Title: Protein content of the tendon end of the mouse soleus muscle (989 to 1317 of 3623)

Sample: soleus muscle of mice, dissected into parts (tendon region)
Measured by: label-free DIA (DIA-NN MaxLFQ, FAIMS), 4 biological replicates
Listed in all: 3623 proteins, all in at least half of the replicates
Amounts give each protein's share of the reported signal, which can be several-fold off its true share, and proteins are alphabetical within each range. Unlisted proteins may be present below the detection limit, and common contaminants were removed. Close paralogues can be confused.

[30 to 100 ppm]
Aamdc (Mth938 domain-containing protein); Aars1 (Alanine--tRNA ligase, cytoplasmic); Abca8b (ABC-type organic anion transporter ABCA8B); Abcd2 (ATP-binding cassette sub-family D member 2); Abcd3 (ATP-binding cassette sub-family D member 3); Acad10 (Acyl-CoA dehydrogenase family member 10); Acad9 (Complex I assembly factor ACAD9, mitochondrial); Acat2 (Acetyl-CoA acetyltransferase, cytosolic); Acp5 (Tartrate-resistant acid phosphatase type 5); Acsf2 (Medium-chain acyl-CoA ligase ACSF2, mitochondrial); Acsl6 (Long-chain-fatty-acid--CoA ligase 6); Actr2 (Actin-related protein 2); Acyp2 (Acylphosphatase-2); Adprh (ADP-ribosylhydrolase ARH1); Aebp1 (Adipocyte enhancer-binding protein 1); Aimp1 (Aminoacyl tRNA synthase complex-interacting multifunctional protein 1); Akr1a1 (Aldo-keto reductase family 1 member A1); Aldh7a1 (Alpha-aminoadipic semialdehyde dehydrogenase); Alg5 (Dolichyl-phosphate beta-glucosyltransferase); Alyref (THO complex subunit 4); Angptl2 (Angiopoietin-related protein 2); Ano10 (Anoctamin-10); Ap2a2 (AP-2 complex subunit alpha-2); Ap2s1 (AP-2 complex subunit sigma); Apobec2 (C->U-editing enzyme APOBEC-2); Arglu1 (Arginine and glutamate-rich protein 1); Arpc1b (Actin-related protein 2/3 complex subunit 1B); Arpc5l (Actin-related protein 2/3 complex subunit 5-like protein); Asl (Argininosuccinate lyase).
Atad1 (Outer mitochondrial transmembrane helix translocase); Atl2 (Atlastin-2); Atp2b4 (Plasma membrane calcium-transporting ATPase 4); Atp4a (Potassium-transporting ATPase alpha chain 1); Atp6v1e1 (V-type proton ATPase subunit E 1); Auh (Methylglutaconyl-CoA hydratase, mitochondrial); Bag3 (BAG family molecular chaperone regulator 3); Basp1 (Brain acid soluble protein 1); Bdh1 (D-beta-hydroxybutyrate dehydrogenase, mitochondrial); Blvra (Biliverdin reductase A); Bola2 (BolA-like protein 2); Bpnt1 (3'(2'),5'-bisphosphate nucleotidase 1); Bpnt2 (Golgi-resident adenosine 3',5'-bisphosphate 3'-phosphatase); Btf3 (Transcription factor BTF3); Bzw1 (eIF5-mimic protein 2); C4b (Complement C4-B); C5 (Complement C5); Cacybp (Calcyclin-binding protein); Camk2g (Calcium/calmodulin-dependent protein kinase type II subunit gamma); Cbr3 (Carbonyl reductase [NADPH] 3); Ccdc47 (PAT complex subunit CCDC47); Ccdc90b (Coiled-coil domain-containing protein 90B, mitochondrial); Cd151 (CD151 antigen); Ces1f (Carboxylesterase 1F); Cfb (Complement factor B); Chd2 (Chromodomain-helicase-DNA-binding protein 2); Chmp2a (Charged multivesicular body protein 2a); Clec10a (C-type lectin domain family 10 member A); Clip1 (CAP-Gly domain-containing linker protein 1).
Clybl (Citramalyl-CoA lyase, mitochondrial); Cmbl (Carboxymethylenebutenolidase homolog); Cndp2 (Cytosolic non-specific dipeptidase); Cnn1 (Calponin-1); Cnn3 (Calponin-3); Cnpy2 (Protein canopy homolog 2); Col15a1 (Collagen alpha-1(XV) chain); Col16a1 (Collagen alpha-1(XVI) chain); Col18a1 (Collagen alpha-1(XVIII) chain); Col6a5 (Collagen alpha-5(VI) chain); Copb1 (Coatomer subunit beta); Copb2 (Coatomer subunit beta'); Cops5 (COP9 signalosome complex subunit 5); Coq6 (Ubiquinone biosynthesis monooxygenase COQ6, mitochondrial); Coro1a (Coronin-1A); Coro1b (Coronin-1B); Cpn2 (Carboxypeptidase N subunit 2); Cryz (Quinone oxidoreductase); Csnk2a1 (Casein kinase II subunit alpha); Ctsz (Cathepsin Z); Cyb5r1 (NADH-cytochrome b5 reductase 1); Ddost (Dolichyl-diphosphooligosaccharide--protein glycosyltransferase 48 kDa subunit); Ddx39b (Spliceosome RNA helicase Ddx39b); Dhdh (Trans-1,2-dihydrobenzene-1,2-diol dehydrogenase); Dnaja2 (DnaJ homolog subfamily A member 2); Dnajb11 (DnaJ homolog subfamily B member 11); Dnajc3 (DnaJ homolog subfamily C member 3); Dnm1l (Dynamin-1-like protein); Dnm2 (Dynamin-2).
Dnpep (Aspartyl aminopeptidase); Eea1 (Early endosome antigen 1); Eif3d (Eukaryotic translation initiation factor 3 subunit D); Eif3e (Eukaryotic translation initiation factor 3 subunit E); Eif3i (Eukaryotic translation initiation factor 3 subunit I); Eif4g1 (Eukaryotic translation initiation factor 4 gamma 1); Eif5 (Eukaryotic translation initiation factor 5); Emilin2 (EMILIN-2); Enpep (Glutamyl aminopeptidase); Epb42 (Protein 4.2); Epdr1 (Mammalian ependymin-related protein 1); Eps15 (Epidermal growth factor receptor substrate 15); Esd (S-formylglutathione hydrolase); Fam162a (Protein FAM162A); Fam210a (Protein FAM210A); Fgb (Fibrinogen beta chain); Fgf2 (Fibroblast growth factor 2); Fhl3 (Four and a half LIM domains protein 3); Fkbp10 (Peptidyl-prolyl cis-trans isomerase FKBP10); Fkbp4 (Peptidyl-prolyl cis-trans isomerase FKBP4); Fmo2 (Dimethylaniline monooxygenase [N-oxide-forming] 2); Fubp1 (Far upstream element-binding protein 1); Gapdhs (Glyceraldehyde-3-phosphate dehydrogenase, testis-specific); Gar1 (H/ACA ribonucleoprotein complex subunit 1); Gars1 (Glycine--tRNA ligase); Gart (Trifunctional purine biosynthetic protein adenosine-3); Gdi1 (Rab GDP dissociation inhibitor alpha); Gfm1 (Elongation factor G, mitochondrial); Glg1 (Golgi apparatus protein 1).
Glipr2 (Golgi-associated plant pathogenesis-related protein 1); Gna11 (Guanine nucleotide-binding protein subunit alpha-11); Gng11 (Guanine nucleotide-binding protein G(I)/G(S)/G(O) subunit gamma-11); Gorasp2 (Golgi reassembly-stacking protein 2); Gpx4 (Phospholipid hydroperoxide glutathione peroxidase GPX4); Grb2 (Growth factor receptor-bound protein 2); Grpel1 (GrpE protein homolog 1, mitochondrial); Gsk3b (Glycogen synthase kinase-3 beta); Gspt1 (Eukaryotic peptide chain release factor GTP-binding subunit ERF3A); Gsta3 (Glutathione S-transferase A3); Gstt3 (Glutathione S-transferase theta-3); H1-1 (Histone H1.1); Hcfc1 (Host cell factor 1); Hint2 (Adenosine 5'-monophosphoramidase HINT2); Hmgn2 (Non-histone chromosomal protein HMG-17); Hmgn5 (High mobility group nucleosome-binding domain-containing protein 5); Hmox2 (Heme oxygenase 2); Hnrnpa0 (Heterogeneous nuclear ribonucleoprotein A0); Hnrnpab (Heterogeneous nuclear ribonucleoprotein A/B); Hnrnpf (Heterogeneous nuclear ribonucleoprotein F); Hnrnph1 (Heterogeneous nuclear ribonucleoprotein H); Hnrnph2 (Heterogeneous nuclear ribonucleoprotein H2); Hpcal1 (Hippocalcin-like protein 1); Hrg (Histidine-rich glycoprotein); Hspa12b (Heat shock 70 kDa protein 12B); Hspb8 (Heat shock protein beta-8); Hyou1 (Hypoxia up-regulated protein 1); Iars2 (Isoleucine--tRNA ligase, mitochondrial); Ide (Insulin-degrading enzyme).
Ilk (Scaffold protein ILK); Iscu (Iron-sulfur cluster assembly enzyme ISCU); Itgam (Integrin alpha-M); Kank2 (KN motif and ankyrin repeat domain-containing protein 2); Kars1 (Lysine--tRNA ligase); Lamp2 (Lysosome-associated membrane glycoprotein 2); Lancl2 (LanC-like protein 2); Lap3 (Cytosol aminopeptidase); Larp1 (La-related protein 1); Lars1 (Leucine--tRNA ligase, cytoplasmic); Limch1 (LIM and calponin homology domains-containing protein 1); Lin7c (Protein lin-7 homolog C); Lipe (Hormone-sensitive lipase); Lman1 (Protein ERGIC-53); Lnpk (Endoplasmic reticulum junction formation protein lunapark); Lpp (Lipoma-preferred partner homolog); Lta4h (Leukotriene A-4 hydrolase); Lyn (Tyrosine-protein kinase Lyn); Maob (Amine oxidase [flavin-containing] B); Map1b (Microtubule-associated protein 1B); Map2k2 (Dual specificity mitogen-activated protein kinase kinase 2); Mapre2 (Microtubule-associated protein RP/EB family member 2); Mat2a (S-adenosylmethionine synthase isoform type-2); Mavs (Mitochondrial antiviral-signaling protein); Mbnl2/Mbnl1 (Muscleblind-like protein 2); Mfap4 (Microfibril-associated glycoprotein 4); Mgp (Matrix Gla protein); Mlec (Malectin); Mmp2 (72 kDa type IV collagenase).
Mrps27 (Small ribosomal subunit protein mS27); Mtap (S-methyl-5'-thioadenosine phosphorylase); Mup1 (Major urinary protein 1); Mydgf (Myeloid-derived growth factor); Mylk (Myosin light chain kinase, smooth muscle); Mylk2 (Myosin light chain kinase 2, skeletal/cardiac muscle); Naalad2 (N-acetylated-alpha-linked acidic dipeptidase 2); Napa (Alpha-soluble NSF attachment protein); Napg (Gamma-soluble NSF attachment protein); Naxe (NAD(P)H-hydrate epimerase); Ncln (BOS complex subunit NCLN); Ndufa3 (NADH dehydrogenase [ubiquinone] 1 alpha subcomplex subunit 3); Ndufa4l2 (NADH dehydrogenase [ubiquinone] 1 alpha subcomplex subunit 4-like 2); Ndufb6 (NADH dehydrogenase [ubiquinone] 1 beta subcomplex subunit 6); Nfkb1 (Nuclear factor NF-kappa-B p105 subunit); Nfs1 (Cysteine desulfurase); Niban1 (Protein Niban 1); Nsf (Vesicle-fusing ATPase); Nsfl1c (NSFL1 cofactor p47); Nt5c3a (Cytosolic 5'-nucleotidase 3A); Nudt16 (U8 snoRNA-decapping enzyme); Numa1 (Nuclear mitotic apparatus protein 1); Nup85 (Nuclear pore complex protein Nup85); Oat (Ornithine aminotransferase, mitochondrial); Ociad1 (OCIA domain-containing protein 1); Oplah (5-oxoprolinase); P4ha1 (Prolyl 4-hydroxylase subunit alpha-1); Pacsin3 (Protein kinase C and casein kinase II substrate protein 3); Padi2 (Protein-arginine deiminase type-2).
Pam16 (Mitochondrial import inner membrane translocase subunit TIM16); Parva (Alpha-parvin); Parvb (Beta-parvin); Pcmt1 (Protein-L-isoaspartate(D-aspartate) O-methyltransferase); Pcyox1 (Prenylcysteine oxidase 1); Pdap1 (28 kDa heat- and acid-stable phosphoprotein); Pdcd6 (Programmed cell death protein 6); Pdia5 (Protein disulfide-isomerase A5); Pdp1 ([Pyruvate dehydrogenase [acetyl-transferring]]-phosphatase 1, mitochondrial); Pdxk (Pyridoxal kinase); Pecam1 (Platelet endothelial cell adhesion molecule); Pfas (Phosphoribosylformylglycinamidine synthase); Phgdh (D-3-phosphoglycerate dehydrogenase); Picalm (Phosphatidylinositol-binding clathrin assembly protein); Pitrm1 (Presequence protease, mitochondrial); Plpbp (Pyridoxal phosphate homeostasis protein); Plxdc2 (Plexin domain-containing protein 2); Pmpcb (Mitochondrial-processing peptidase subunit beta); Ppp1ca (Serine/threonine-protein phosphatase PP1-alpha catalytic subunit); Ppp1r13l (RelA-associated inhibitor); Ppp2cb/Ppp2ca (Serine/threonine-protein phosphatase 2A catalytic subunit beta isoform); Ppp3ca (Protein phosphatase 3 catalytic subunit alpha); Prkar2b (cAMP-dependent protein kinase type II-beta regulatory subunit); Psma5 (Proteasome subunit alpha type-5); Psma6 (Proteasome subunit alpha type-6); Psmb2 (Proteasome subunit beta type-2); Psmb7 (Proteasome subunit beta type-7); Psmd13 (26S proteasome non-ATPase regulatory subunit 13); Psmd14 (26S proteasome non-ATPase regulatory subunit 14).
Psmd4 (26S proteasome non-ATPase regulatory subunit 4); Psmd6 (26S proteasome non-ATPase regulatory subunit 6); Psme2 (Proteasome activator complex subunit 2); Ptgfrn (Prostaglandin F2 receptor negative regulator); Purb (Transcriptional regulator protein Pur-beta); Qars1 (Glutamine--tRNA ligase); Rab2a (Ras-related protein Rab-2A); Rab3d (Ras-related protein Rab-3D); Rab8b (Ras-related protein Rab-8B); Rap2b (Ras-related protein Rap-2b); Rap2c (Ras-related protein Rap-2c); Rbm14 (RNA-binding protein 14); Rbsn (Rabenosyn-5); Rmdn1 (Regulator of microtubule dynamics protein 1); Rpl13 (Large ribosomal subunit protein eL13); Rpl18 (Large ribosomal subunit protein eL18); Rpl8 (Large ribosomal subunit protein uL2); Rps21 (Small ribosomal subunit protein eS21); Rps27 (Small ribosomal subunit protein eS27); Rtn1 (Reticulon-1); RTRAF (RNA transcription, translation and transport factor protein); Ruvbl1 (RuvB-like 1); S100a10 (Protein S100-A10); Sae1 (SUMO-activating enzyme subunit 1); Samm50 (Sorting and assembly machinery component 50 homolog); Sar1a (Small COPII coat GTPase SAR1A); Scarb2 (Lysosome membrane protein 2); Sec22b (Vesicle-trafficking protein SEC22b); Sel1l (Protein sel-1 homolog 1).
Selenof (Selenoprotein F); Septin8 (Septin-8); Serpina3n (Serine protease inhibitor A3N); Serpina6 (Corticosteroid-binding globulin); Sf3a1 (Splicing factor 3A subunit 1); Sgcb (Beta-sarcoglycan); Sgpl1 (Sphingosine-1-phosphate lyase 1); Sh3glb1 (Endophilin-B1); Shmt2 (Serine hydroxymethyltransferase, mitochondrial); Slc25a22 (Mitochondrial glutamate carrier 1); Slc3a2 (Amino acid transporter heavy chain SLC3A2); Slc44a1 (Choline transporter-like protein 1); Slc44a2 (Choline transporter-like protein 2); Slmap (Sarcolemmal membrane-associated protein); Smarca5 (SWI/SNF-related matrix-associated actin-dependent regulator of chromatin subfamily A member 5); Smarcc2 (SWI/SNF complex subunit SMARCC2); Snca (Alpha-synuclein); Snrpa (U1 small nuclear ribonucleoprotein A); Snrpf (Small nuclear ribonucleoprotein F); Sntb1 (Beta-1-syntrophin); Sntb2 (Beta-2-syntrophin); Snx1 (Sorting nexin-1); Snx12 (Sorting nexin-12); Sorbs1 (Sorbin and SH3 domain-containing protein 1); Sord (Sorbitol dehydrogenase); Spr (Sepiapterin reductase); Srm (Spermidine synthase); Ssb (Lupus La protein homolog); Stat3 (Signal transducer and activator of transcription 3).
Steap4 (Metalloreductase STEAP4); Stim1 (Stromal interaction molecule 1); Stk24 (Serine/threonine-protein kinase 24); Strn3 (Striatin-3); Sult1a1 (Sulfotransferase 1A1); Sun2 (SUN domain-containing protein 2); Susd2 (Sushi domain-containing protein 2); Synm (Synemin); Syt1 (Synaptotagmin-1); Tbl2 (Transducin beta-like protein 2); Tcp1 (T-complex protein 1 subunit alpha); Tfam (Transcription factor A, mitochondrial); Tgfbr3 (Transforming growth factor beta receptor type 3); Thrap3 (Thyroid hormone receptor-associated protein 3); Tinagl1 (Tubulointerstitial nephritis antigen-like); Tjp1 (Tight junction protein 1); Tmed4 (Transmembrane emp24 domain-containing protein 4); Tmem100 (Transmembrane protein 100); Tpd52l2 (Tumor protein D54); Tpp2 (Tripeptidyl-peptidase 2); Trdn (Triadin); Trip10 (Cdc42-interacting protein 4); Tubb2a/Tubb2b (Tubulin beta-2A chain); Txnrd1 (Thioredoxin reductase 1, cytoplasmic); U2af2 (Splicing factor U2AF 65 kDa subunit); Ubxn2b (UBX domain-containing protein 2B); Ufm1 (Ubiquitin-fold modifier 1); Uso1 (General vesicular transport factor p115); Vps13c (Intermembrane lipid transfer protein VPS13C).
Vps29 (Vacuolar protein sorting-associated protein 29); Vps4a (Vacuolar protein sorting-associated protein 4A); Yars1 (Tyrosine--tRNA ligase, cytoplasmic); Ybx1 (Y-box-binding protein 1); Ybx3 (Y-box-binding protein 3); Ywhaq (14-3-3 protein theta); Zfyve19 (Abscission/NoCut checkpoint regulator); Zmpste24 (CAAX prenyl protease 1 homolog); Znf207 (BUB3-interacting and GLEBS motif-containing protein ZNF207); Zyx (Zyxin).